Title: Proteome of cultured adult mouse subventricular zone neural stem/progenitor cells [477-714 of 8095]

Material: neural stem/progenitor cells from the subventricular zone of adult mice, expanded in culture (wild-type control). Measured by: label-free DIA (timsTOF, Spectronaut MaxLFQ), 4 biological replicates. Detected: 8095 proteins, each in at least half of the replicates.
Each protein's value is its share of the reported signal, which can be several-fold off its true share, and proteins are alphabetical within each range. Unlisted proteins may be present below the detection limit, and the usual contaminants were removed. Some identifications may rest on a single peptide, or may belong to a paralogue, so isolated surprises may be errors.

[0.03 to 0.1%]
Gene	Accession	Description
Abcd3	P55096	ATP-binding cassette sub-family D member 3
Abhd16b	Q80YU0	ABHD16B
Acaa1a	Q921H8	3-ketoacyl-CoA thiolase A, peroxisomal
Acaa2	Q8BWT1	3-ketoacyl-CoA thiolase, mitochondrial
Acad9	Q8JZN5	Complex I assembly factor ACAD9, mitochondrial
Acadm	P45952	Medium-chain specific acyl-CoA dehydrogenase, mitochondrial
Acadvl	P50544	Very long-chain specific acyl-CoA dehydrogenase, mitochondrial
Acp1	Q9D358	Low molecular weight phosphotyrosine protein phosphatase
Actr1a	P61164	Alpha-centractin
Actr2	P61161	Actin-related protein 2
Adh5	P28474	Alcohol dehydrogenase class-3
Adss2	P46664	Adenylosuccinate synthetase isozyme 2
Aifm1	Q9Z0X1	Apoptosis-inducing factor 1, mitochondrial
Akr1b1	P45376	Aldo-keto reductase family 1 member B1
Aldh2	P47738	Aldehyde dehydrogenase, mitochondrial
Anxa3	O35639	Annexin A3
Anxa5	P48036	Annexin A5
Ap2a2	P17427	AP-2 complex subunit alpha-2
Arl3	Q9WUL7	ADP-ribosylation factor-like protein 3
Asah1	Q9WV54	Acid ceramidase
Asns	Q61024	Asparagine synthetase [glutamine-hydrolyzing]
Atad3a	Q925I1	ATPase family AAA domain-containing protein 3A
Atp5mg	Q9CPQ8	ATP synthase F(0) complex subunit g, mitochondrial
Atp6v1a	P50516	V-type proton ATPase catalytic subunit A
Bag6	Q9Z1R2	Large proline-rich protein BAG6
Banf1	O54962	Barrier-to-autointegration factor
Birc6	O88738	Dual E2 ubiquitin-conjugating enzyme/E3 ubiquitin-protein ligase BIRC6
Blmh	Q8R016	Bleomycin hydrolase
Bzw1	Q9CQC6	eIF5-mimic protein 2
C1qbp	O35658	Complement component 1 Q subcomponent-binding protein, mitochondrial
Ca2	P00920	Carbonic anhydrase 2
Cacybp	Q9CXW3	Calcyclin-binding protein
Calu	O35887	Calumenin
Cand2	Q6ZQ73	Cullin-associated NEDD8-dissociated protein 2
Caprin1	Q60865	Caprin-1
Capza2	P47754	F-actin-capping protein subunit alpha-2
Ccar2	Q8VDP4	Cell cycle and apoptosis regulator protein 2
Cd109	Q8R422	CD109 antigen
Cdk1	P11440	Cyclin-dependent kinase 1
Clasp1	Q80TV8	CLIP-associating protein 1
Cndp2	Q9D1A2	Cytosolic non-specific dipeptidase
Cnot1	Q6ZQ08	CCR4-NOT transcription complex subunit 1
Cops2	P61202	COP9 signalosome complex subunit 2
Cops4	O88544	COP9 signalosome complex subunit 4
Cox4i1	P19783	Cytochrome c oxidase subunit 4 isoform 1, mitochondrial
Cox5a	P12787	Cytochrome c oxidase subunit 5A, mitochondrial
Cox6b1	P56391	Cytochrome c oxidase subunit 6B1
Crkl	P47941	Crk-like protein
Csde1	Q91W50	Cold shock domain-containing protein E1
Ctbp2	P56546	C-terminal-binding protein 2
Cyb5r3	Q9DCN2	NADH-cytochrome b5 reductase 3
Cycs	P62897	Cytochrome c, somatic
Cyfip1	Q7TMB8	Cytoplasmic FMR1-interacting protein 1
Cyp51a1	Q8K0C4	Lanosterol 14-alpha demethylase
Dcps	Q9DAR7	m7GpppX diphosphatase
Dctn1	O08788	Dynactin subunit 1
Ddah2	Q99LD8	Putative hydrolase DDAH2
Ddx46	Q569Z5	Probable ATP-dependent RNA helicase DDX46
Dek	Q7TNV0	Protein DEK
Dlat	Q8BMF4	Dihydrolipoyllysine-residue acetyltransferase component of pyruvate dehydrogenase complex, mitochondrial
Dld	O08749	Dihydrolipoyl dehydrogenase, mitochondrial
Dnah5	Q8VHE6	Dynein axonemal heavy chain 5
Dnaja2	Q9QYJ0	DnaJ homolog subfamily A member 2
Dnm1l	Q8K1M6	Dynamin-1-like protein
Dnpep	Q9Z2W0	Aspartyl aminopeptidase
Dynlrb1	P62627	Dynein light chain roadblock-type 1
Edc4	Q3UJB9	Enhancer of mRNA-decapping protein 4
Eef1b	O70251	Elongation factor 1-beta
Eif2s1	Q6ZWX6	Eukaryotic translation initiation factor 2 subunit 1
Eif3d	O70194	Eukaryotic translation initiation factor 3 subunit D
Eif3f	Q9DCH4	Eukaryotic translation initiation factor 3 subunit F
Eif3i	Q9QZD9	Eukaryotic translation initiation factor 3 subunit I
Eif5	P59325	Eukaryotic translation initiation factor 5
Elp1	Q7TT37	Elongator complex protein 1
Emc1	Q8C7X2	ER membrane protein complex subunit 1
Epdr1	Q99M71	Mammalian ependymin-related protein 1
Etf1	Q8BWY3	Eukaryotic peptide chain release factor subunit 1
Fads2	Q9Z0R9	Acyl-CoA 6-desaturase
FAM120A	Q6A0A9	Constitutive coactivator of PPAR-gamma-like protein 1
Fhl1	P97447	Four and a half LIM domains protein 1
Flii	Q9JJ28	Protein flightless-1 homolog
G3bp1	P97855	Ras GTPase-activating protein-binding protein 1
Gatm	Q9D964	Glycine amidinotransferase, mitochondrial
Get3	O54984	ATPase GET3
Gmps	Q3THK7	GMP synthase [glutamine-hydrolyzing]
Gnb2	P62880	Guanine nucleotide-binding protein G(I)/G(S)/G(T) subunit beta-2
Gspt1	Q8R050	Eukaryotic peptide chain release factor GTP-binding subunit ERF3A
Hadh	Q61425	Hydroxyacyl-coenzyme A dehydrogenase, mitochondrial
Hars1	Q61035	Histidine--tRNA ligase, cytoplasmic
Hcfc1	Q61191	Host cell factor 1
Hint1	P70349	Adenosine 5'-monophosphoramidase HINT1
Hnrnpul2	Q00PI9	Heterogeneous nuclear ribonucleoprotein U-like protein 2
Hspa1l	P16627	Heat shock 70 kDa protein 1-like
Huwe1	Q7TMY8	E3 ubiquitin-protein ligase HUWE1
Hyou1	Q9JKR6	Hypoxia up-regulated protein 1
Ilf2	Q9CXY6	Interleukin enhancer-binding factor 2
Itgav	P43406	Integrin alpha-V
Kpna3	O35344	Importin subunit alpha-4
Lig1	P37913	DNA ligase 1
Lman2	Q9DBH5	Vesicular integral-membrane protein VIP36
Lrp1	Q91ZX7	Prolow-density lipoprotein receptor-related protein 1
Lss	Q8BLN5	Lanosterol synthase
Lta4h	P24527	Leukotriene A-4 hydrolase
Luc7l2	Q7TNC4	Putative RNA-binding protein Luc7-like 2
Maoa	Q64133	Amine oxidase [flavin-containing] A
Map4	P27546	Microtubule-associated protein 4
Mapk1	P63085	Mitogen-activated protein kinase 1
Mat2a	Q3THS6	S-adenosylmethionine synthase isoform type-2
Me1	P06801	NADP-dependent malic enzyme
Metap2	O08663	Methionine aminopeptidase 2
Mki67	E9PVX6	Proliferation marker protein Ki-67
Mtco2	P00405	Cytochrome c oxidase subunit 2
Mtrex	Q9CZU3	Exosome RNA helicase MTR4
Mvd	Q99JF5	Diphosphomevalonate decarboxylase
Myo18a	Q9JMH9	Unconventional myosin-XVIIIa
Naa15	Q80UM3	N-alpha-acetyltransferase 15, NatA auxiliary subunit
Nars1	Q8BP47	Asparagine--tRNA ligase, cytoplasmic
Ncald	Q91X97	Neurocalcin-delta
Ncapd2	Q8K2Z4	Condensin complex subunit 1
Ndufa4	Q62425	Cytochrome c oxidase subunit NDUFA4
Ndufs3	Q9DCT2	NADH dehydrogenase [ubiquinone] iron-sulfur protein 3, mitochondrial
Nedd4	P46935	E3 ubiquitin-protein ligase NEDD4
Nomo1	Q6GQT9	BOS complex subunit NOMO1
Nop56	Q9D6Z1	Nucleolar protein 56
Npm1	Q61937	Nucleophosmin
Nrdc	Q8BHG1	Nardilysin
Nsdhl	Q9R1J0	Sterol-4-alpha-carboxylate 3-dehydrogenase, decarboxylating
Nsf	P46460	Vesicle-fusing ATPase
Nsfl1c	Q9CZ44	NSFL1 cofactor p47
Nsun2	Q1HFZ0	RNA cytosine C(5)-methyltransferase NSUN2
Nudc	O35685	Nuclear migration protein nudC
Ogt	Q8CGY8	UDP-N-acetylglucosamine--peptide N-acetylglucosaminyltransferase 110 kDa subunit
Ola1	Q9CZ30	Obg-like ATPase 1
Oxct1	Q9D0K2	Succinyl-CoA:3-ketoacid coenzyme A transferase 1, mitochondrial
Pafah1b2	Q61206	Platelet-activating factor acetylhydrolase IB subunit alpha2
Papss1	Q60967	Bifunctional 3'-phosphoadenosine 5'-phosphosulfate synthase 1
Pbxip1	Q3TVI8	Pre-B-cell leukemia transcription factor-interacting protein 1
Pc	Q05920	Pyruvate carboxylase, mitochondrial
Pdcd5	P56812	Programmed cell death protein 5
Pdlim4	P70271	PDZ and LIM domain protein 4
Pdlim5	Q8CI51	PDZ and LIM domain protein 5
Pfas	Q5SUR0	Phosphoribosylformylglycinamidine synthase
Pgm1	Q9D0F9	Phosphoglucomutase-1
Plxnb2	B2RXS4	Plexin-B2
Por	P37040	NADPH--cytochrome P450 reductase
Ppp1r7	Q3UM45	Protein phosphatase 1 regulatory subunit 7
Ppp2r2a	Q6P1F6	Serine/threonine-protein phosphatase 2A 55 kDa regulatory subunit B alpha isoform
Prkcsh	O08795	Glucosidase 2 subunit beta
Prpf19	Q99KP6	Pre-mRNA-processing factor 19
Psap	Q61207	Prosaposin
Psma6	Q9QUM9	Proteasome subunit alpha type-6
Psmb2	Q9R1P3	Proteasome subunit beta type-2
Psmc4	P54775	26S proteasome regulatory subunit 6B
Psmc5	P62196	26S proteasome regulatory subunit 8
Psmd12	Q9D8W5	26S proteasome non-ATPase regulatory subunit 12
Psmd13	Q9WVJ2	26S proteasome non-ATPase regulatory subunit 13
Psmd3	P14685	26S proteasome non-ATPase regulatory subunit 3
Psmd5	Q8BJY1	26S proteasome non-ATPase regulatory subunit 5
Ptbp1	P17225	Polypyrimidine tract-binding protein 1
Puf60	Q3UEB3	Poly(U)-binding-splicing factor PUF60
Qars1	Q8BML9	Glutamine--tRNA ligase
Rab11a	P62492	Ras-related protein Rab-11A
Rab1a	P62821	Ras-related protein Rab-1A
Raly	Q64012	RNA-binding protein Raly
Ranbp1	P34022	Ran-specific GTPase-activating protein
Ranbp2	Q9ERU9	E3 SUMO-protein ligase RanBP2
Rap1a	P62835	Ras-related protein Rap-1A
Rbm14	Q8C2Q3	RNA-binding protein 14
Rbm39	Q8VH51	RNA-binding protein 39
Rcc1	Q8VE37	Regulator of chromosome condensation
Rpl10	Q6ZWV3	Large ribosomal subunit protein uL16
Rpl21	O09167	Large ribosomal subunit protein eL21
Rpl22	P67984	Large ribosomal subunit protein eL22
Rpl23	P62830	Large ribosomal subunit protein uL14
Rpl27	P61358	Large ribosomal subunit protein eL27
Rpl28	P41105	Large ribosomal subunit protein eL28
Rpl36	P47964	Large ribosomal subunit protein eL36
Rpl38	Q9JJI8	Large ribosomal subunit protein eL38
Rpl8	P62918	Large ribosomal subunit protein uL2
Rps20	P60867	Small ribosomal subunit protein uS10
Rps23	P62267	Small ribosomal subunit protein uS12
Rps5	P97461	Small ribosomal subunit protein uS7
Rtcb	Q99LF4	RNA-splicing ligase RtcB homolog
RTRAF	Q9CQE8	RNA transcription, translation and transport factor protein
Sarnp	Q9D1J3	SAP domain-containing ribonucleoprotein
Sars1	P26638	Serine--tRNA ligase, cytoplasmic
Sart3	Q9JLI8	Spliceosome associated factor 3, U4/U6 recycling protein
Serbp1	Q9CY58	SERPINE1 mRNA-binding protein 1
Sf1	Q64213	Splicing factor 1
Sf3a1	Q8K4Z5	Splicing factor 3A subunit 1
Sf3a3	Q9D554	Splicing factor 3A subunit 3
Sfxn1	Q99JR1	Sideroflexin-1
Slc25a12	Q8BH59	Electrogenic aspartate/glutamate antiporter SLC25A12, mitochondrial
Slc25a18	Q9DB41	Mitochondrial glutamate carrier 2
Smarcc1	P97496	SWI/SNF complex subunit SMARCC1
Snrnp70	Q62376	U1 small nuclear ribonucleoprotein 70 kDa
Snrpa1	P57784	U2 small nuclear ribonucleoprotein A'
Snu13	Q9D0T1	NHP2-like protein 1
Sod2	P09671	Superoxide dismutase [Mn], mitochondrial
Srgap2	Q91Z67	SLIT-ROBO Rho GTPase-activating protein 2
Srrt	Q99MR6	Serrate RNA effector molecule homolog
Srsf2	Q62093	Serine/arginine-rich splicing factor 2
Srsf4	Q8VE97	Serine/arginine-rich splicing factor 4
Srsf7	Q8BL97	Serine/arginine-rich splicing factor 7
Srsf9	Q9D0B0	Serine/arginine-rich splicing factor 9
Strap	Q9Z1Z2	Serine-threonine kinase receptor-associated protein
Suclg2	Q9Z2I8	Succinate--CoA ligase [GDP-forming] subunit beta, mitochondrial
Syne2	Q6ZWQ0	Nesprin-2
Taldo1	Q93092	Transaldolase
Tardbp	Q921F2	TAR DNA-binding protein 43
Tars1	Q9D0R2	Threonine--tRNA ligase 1, cytoplasmic
Tcea1	P10711	Transcription elongation factor A protein 1
Thop1	Q8C1A5	Thimet oligopeptidase
Tomm70	Q9CZW5	Mitochondrial import receptor subunit TOM70
Tpm1	P58771	Tropomyosin alpha-1 chain
Tpm4	Q6IRU2	Tropomyosin alpha-4 chain
Tubb6	Q922F4	Tubulin beta-6 chain
Tufm	Q8BFR5	Elongation factor Tu, mitochondrial
Twf1	Q91YR1	Twinfilin-1
Txnl1	Q8CDN6	Thioredoxin-like protein 1
Txnrd1	Q9JMH6	Thioredoxin reductase 1, cytoplasmic
Uba2	Q9Z1F9	SUMO-activating enzyme subunit 2
Ube2v1	Q9CZY3	Ubiquitin-conjugating enzyme E2 variant 1
Uchl5	Q9WUP7	Ubiquitin carboxyl-terminal hydrolase isozyme L5
Uqcrc2	Q9DB77	Cytochrome b-c1 complex subunit 2, mitochondrial
Usp7	Q6A4J8	Ubiquitin carboxyl-terminal hydrolase 7
Usp9x	P70398	Ubiquitin carboxyl-terminal hydrolase 9X
Vcl	Q64727	Vinculin
Vps35	Q9EQH3	Vacuolar protein sorting-associated protein 35
Wars1	P32921	Tryptophan--tRNA ligase, cytoplasmic
Xpo1	Q6P5F9	Exportin-1
Xpo5	Q924C1	Exportin-5
Yars1	Q91WQ3	Tyrosine--tRNA ligase, cytoplasmic
Ybx1	P62960	Y-box-binding protein 1
Ywhag	P61982	14-3-3 protein gamma

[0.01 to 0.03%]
Symbol	Protein id	Protein
Acsl3	Q9CZW4	Fatty acid CoA ligase Acsl3
Egfr	Q01279	Epidermal growth factor receptor
Mapre1	Q61166	Microtubule-associated protein RP/EB family member 1